== Light-dependent photo-proximity labeling around GRID2 in living mouse cerebellum (labeling reagent 2, 100 mA) ==

A nanobody against the glutamate receptor delta-2 subunit (GRID2), carrying a photosensitizer, was delivered to the mouse cerebellum. A second biotinylated labeling reagent was injected and the region was irradiated to tag proteins near the photosensitizer. Biotinylated proteins were then enriched from the tissue. The comparison is against cerebellum that received the same reagents without irradiation.

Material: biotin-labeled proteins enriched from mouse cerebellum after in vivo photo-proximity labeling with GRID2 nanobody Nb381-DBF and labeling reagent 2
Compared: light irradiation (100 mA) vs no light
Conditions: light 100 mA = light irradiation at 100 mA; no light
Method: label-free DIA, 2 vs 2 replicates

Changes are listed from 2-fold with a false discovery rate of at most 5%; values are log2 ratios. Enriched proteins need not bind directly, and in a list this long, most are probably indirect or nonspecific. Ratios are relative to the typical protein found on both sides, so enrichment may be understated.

Of 1825 proteins compared, 114 were enriched.

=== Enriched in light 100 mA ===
gene name	accession	protein	log2 fold change	same direction in
Grid2	Q61625	Glutamate receptor ionotropic, delta-2	+5.3	2/2
Nrxn2	E9Q7X7	Neurexin-2	+4.4	2/2
Dpp10	Q6NXK7	Inactive dipeptidyl peptidase 10	+4.4	2/2
Olfm1	O88998	Noelin	+4.3	2/2
Cacna2d2	Q6PHS9	Voltage-dependent calcium channel subunit alpha-2/delta-2	+4.3	2/2
Grm4	Q68EF4	Metabotropic glutamate receptor 4	+4.2	2/2
Nrxn1	Q9CS84	Neurexin-1	+4.1	2/2
Erc1	Q99MI1	ELKS/Rab6-interacting/CAST family member 1	+3.4	2/2
Cadm4	Q8R464	Cell adhesion molecule 4	+3.4	2/2
Nlgn2	Q69ZK9	Neuroligin-2	+3.3	2/2
Gria3	Q9Z2W9	Glutamate receptor 3	+3.0	2/2
Lingo3	Q6GQU6	Leucine-rich repeat and immunoglobulin-like domain-containing nogo receptor-interacting protein 3	+3.0	2/2
Cbln1	Q9R171	Cerebellin-1	+3.0	2/2
Cbln3	Q9JHG0	Cerebellin-3	+2.9	2/2
Ptprd	Q64487	Receptor-type tyrosine-protein phosphatase delta	+2.7	2/2
Syt3	O35681	Synaptotagmin-3	+2.6	2/2
Arhgef33	Q8BW86	Rho guanine nucleotide exchange factor 33	+2.5	2/2
Gria2	P23819	Glutamate receptor 2	+2.4	2/2
Thy1	P01831	Thy-1 membrane glycoprotein	+2.4	2/2
Cntfr	O88507	Ciliary neurotrophic factor receptor subunit alpha	+2.4	2/2
Dlg2	Q91XM9	Disks large homolog 2	+2.3	2/2
Grid2ip	Q0QWG9	Delphilin	+2.3	2/2
Gabbr1	Q9WV18	Gamma-aminobutyric acid type B receptor subunit 1	+2.2	2/2
Nrxn3	Q6P9K9	Neurexin-3	+2.2	2/2
Gabbr2	Q80T41	Gamma-aminobutyric acid type B receptor subunit 2	+2.1	2/2
Shank1	D3YZU1	SH3 and multiple ankyrin repeat domains protein 1	+2.0	2/2
Nptx1	Q62443	Neuronal pentraxin-1	+2.0	2/2
Ptprs	B0V2N1	Receptor-type tyrosine-protein phosphatase S	+2.0	2/2
Ntm	Q99PJ0	Neurotrimin	+2.0	2/2
Shank2	Q80Z38	SH3 and multiple ankyrin repeat domains protein 2	+1.9	2/2
Got2	P05202	Aspartate aminotransferase, mitochondrial	+1.9	2/2
Got1	P05201	Aspartate aminotransferase, cytoplasmic	+1.8	2/2
Cox4i1	P19783	Cytochrome c oxidase subunit 4 isoform 1, mitochondrial	+1.8	2/2
Gpi	P06745	Glucose-6-phosphate isomerase	+1.8	2/2
Cask	O70589	Peripheral plasma membrane protein CASK	+1.8	2/2
Gria1	P23818	Glutamate receptor 1	+1.8	2/2
Slc17a6	Q8BLE7	Vesicular glutamate transporter 2	+1.6	2/2
Cadm3	Q99N28	Cell adhesion molecule 3	+1.6	2/2
Dlgap4	B1AZP2	Disks large-associated protein 4	+1.6	2/2
Slc6a11	P31650	Sodium- and chloride-dependent GABA transporter 3	+1.6	2/2
Nrcam	Q810U4	Neuronal cell adhesion molecule	+1.6	2/2
Ncam2	O35136	Neural cell adhesion molecule 2	+1.5	2/2
Lin7a	Q8JZS0	Protein lin-7 homolog A	+1.5	2/2
Mdh1	P14152	Malate dehydrogenase, cytoplasmic	+1.5	2/2
Cacnb4	Q8R0S4	Voltage-dependent L-type calcium channel subunit beta-4	+1.4	2/2
Grm1	P97772	Metabotropic glutamate receptor 1	+1.4	2/2
Nlgn3	Q8BYM5	Neuroligin-3	+1.4	2/2
Ppa2	Q91VM9	Inorganic pyrophosphatase 2, mitochondrial	+1.3	2/2
Gabrg2	P22723	Gamma-aminobutyric acid receptor subunit gamma-2	+1.3	2/2
Mdh2	P08249	Malate dehydrogenase, mitochondrial	+1.3	2/2
Cadps2	Q8BYR5	Calcium-dependent secretion activator 2	+1.2	2/2
Arhgap1	Q5FWK3	Rho GTPase-activating protein 1	+1.2	2/2
Cacnb3	P54285	Voltage-dependent L-type calcium channel subunit beta-3	+1.2	2/2
Pclo	Q9QYX7	Protein piccolo	+1.2	2/2
Dld	O08749	Dihydrolipoyl dehydrogenase, mitochondrial	+1.2	2/2
Vamp2	P63044	Vesicle-associated membrane protein 2	+1.2	2/2
Mcam	Q8R2Y2	Cell surface glycoprotein MUC18	+1.2	2/2
Sfxn5	Q925N0	Sideroflexin-5	+1.2	2/2
Htra2	Q9JIY5	Serine protease HTRA2, mitochondrial	+1.2	2/2
Atp5f1b	P56480	ATP synthase F(1) complex catalytic subunit beta, mitochondrial	+1.2	2/2
Adam23	Q9R1V7	Disintegrin and metalloproteinase domain-containing protein 23	+1.1	2/2
Fat2	Q5F226	Protocadherin Fat 2	+1.1	2/2
Cyrib	Q921M7	CYFIP-related Rac1 interactor B	+1.1	2/2
Gria4	Q9Z2W8	Glutamate receptor 4	+1.1	2/2
Dlg3	P70175	Disks large homolog 3	+1.1	2/2
Aspa	Q8R3P0	Aspartoacylase	+1.1	2/2
Chl1	P70232	Neural cell adhesion molecule L1-like protein	+1.1	2/2
Tmem163	Q8C996	Transmembrane protein 163	+1.1	2/2
Endod1	Q8C522	Endonuclease domain-containing 1 protein	+1.1	2/2
Atp1b3	P97370	Sodium/potassium-transporting ATPase subunit beta-3	+1.1	2/2
Atp5me	Q06185	ATP synthase F(0) complex subunit e, mitochondrial	+1.1	2/2
Snap25	P60879	Synaptosomal-associated protein 25	+1.1	2/2
Grm2	Q14BI2	Metabotropic glutamate receptor 2	+1.0	2/2
Trio	Q0KL02	Triple functional domain protein	+1.0	2/2
H4c1	P62806	Histone H4	+1.0	2/2
Arl1	P61211	ADP-ribosylation factor-like protein 1	+1.0	2/2
Dlg4	Q62108	Disks large homolog 4	+1.0	2/2

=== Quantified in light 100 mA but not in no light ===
gene name	accession	description	replicates detected
Shisa6	Q3UH99	Protein shisa-6	2/2
Cdh2	P15116	Cadherin-2	2/2
Ctsb	P10605	Cathepsin B	2/2
Tmem132a	Q922P8	Transmembrane protein 132A	2/2
Prnp	P04925	Major prion protein	2/2
Olfm3	P63056	Noelin-3	2/2
Ca10	P61215	Carbonic anhydrase-related protein 10	2/2
Thsd7a	Q69ZU6	Thrombospondin type-1 domain-containing protein 7A	2/2
Elfn2	Q68FM6	Protein phosphatase 1 regulatory subunit 29	2/2
Lingo1	Q9D1T0	Leucine-rich repeat and immunoglobulin-like domain-containing nogo receptor-interacting protein 1	2/2
Bsg	P18572	Basigin	2/2
Negr1	Q80Z24	Neuronal growth regulator 1	2/2
Ca4	Q64444	Carbonic anhydrase 4	2/2
Clec2l	P0C7M9	C-type lectin domain family 2 member L	2/2
Plpp3	Q99JY8	Phospholipid phosphatase 3	2/2
Rtn4rl1	Q8K0S5	Reticulon-4 receptor-like 1	2/2
Itgb1	P09055	Integrin beta-1	2/2
Syt9	Q9R0N9	Synaptotagmin-9	2/2
Pld3	O35405	5'-3' exonuclease PLD3	2/2
Epdr1	Q99M71	Mammalian ependymin-related protein 1	2/2
Itga3	Q62470	Integrin alpha-3	2/2
Atp6ap1	Q9R1Q9	V-type proton ATPase subunit S1	2/2
Grm6	Q5NCH9	Metabotropic glutamate receptor 6	2/2
Gpc1	Q9QZF2	Glypican-1	2/2
Ergic1	Q9DC16	Endoplasmic reticulum-Golgi intermediate compartment protein 1	2/2
Grid1	Q61627	Glutamate receptor ionotropic, delta-1	2/2
Cacna2d1	O08532	Voltage-dependent calcium channel subunit alpha-2/delta-1	2/2
Psmd14	O35593	26S proteasome non-ATPase regulatory subunit 14	2/2
Cacna2d3	Q9Z1L5	Voltage-dependent calcium channel subunit alpha-2/delta-3	2/2
Il1rap	Q61730	Interleukin-1 receptor accessory protein	2/2
Cntn6	Q9JMB8	Contactin-6	2/2
Grin1	P35438	Glutamate receptor ionotropic, NMDA 1	2/2
Omg	Q63912	Oligodendrocyte-myelin glycoprotein	2/2
Spon1	Q8VCC9	Spondin-1	2/2
Lrrtm4	Q80XG9	Leucine-rich repeat transmembrane neuronal protein 4	2/2
Arsa	P50428	Arylsulfatase A	2/2
Cpne6	Q9Z140	Copine-6	2/2

GRID2 rises about 40-fold, together with its partners neurexins 1–3, cerebellins 1 and 3 and delphilin (Grid2ip), and with AMPA receptor subunits. Oligodendrocyte-myelin glycoprotein is also detected only with light. This suggests that some labeling reaches myelin next to the labeled synapses.